Cdc34 – Cell division cycle 34, ubiqiutin conjugating enzyme, Rattus norvegicus

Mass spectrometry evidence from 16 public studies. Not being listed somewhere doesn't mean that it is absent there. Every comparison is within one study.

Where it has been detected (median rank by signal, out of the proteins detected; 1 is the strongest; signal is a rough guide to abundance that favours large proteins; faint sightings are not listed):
• spermatids [rank 770 of 4200 (1 study)]
• spermatocytes [rank 900 of 4300 (1 study)]
• testis [rank 1300 of 4400 (2 studies, 1300 to 1400)]
• spinal cord [rank 2300 of 6700 (2 studies, 1700 to 2900)]
• heart primordium [rank 2500 of 7200 (1 study)]
• primitive heart tube [rank 2600 of 7100 (1 study)]
• oligodendrocyte precursor cells [rank 1800 of 3400 (1 study)]
• skeletal muscle [rank 2100 of 3400 (1 study)]
• cardiomyocytes [rank 2300 of 4000 (1 study)]
• Sertoli cells [rank 2500 of 4400 (1 study)]
• INS-1 cells [rank 3000 of 5000 (1 study)]
• INS-1E cells [rank 4300 of 10000 (1 study)]
• heart [rank 4400 of 6500 (2 studies, 4200 to 4700)]
• lung [rank 4800 of 7600 (2 studies, 3000 to 6600)]
• hippocampus [rank 5500 of 8500 (2 studies, 5200 to 5800)]

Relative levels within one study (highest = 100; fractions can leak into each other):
• testis 100, skeletal muscle 46, lung 30, kidney 15
• fractions of INS-1E cells: cytoplasm 100, whole 35, nucleus 3, membranes 2

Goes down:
• Torin1 vs untreated, Fam134a knockout, in rat RCS chondrosarcoma cells: 1.6-fold (n=4)

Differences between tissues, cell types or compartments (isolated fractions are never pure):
• cytoplasm vs total lysate, in Rattus norvegicus INS-1E cells: 2.2-fold higher (n=3)
• membrane fraction vs total lysate, in Rattus norvegicus INS-1E cells: 27-fold lower (n=3)
• nucleus vs total lysate, in Rattus norvegicus INS-1E cells: 12-fold lower (n=3)
• leg muscle vs kidney, in Rattus norvegicus: 3.3-fold higher (n=4)
• testis vs kidney, in Rattus norvegicus: 6.8-fold higher (n=4)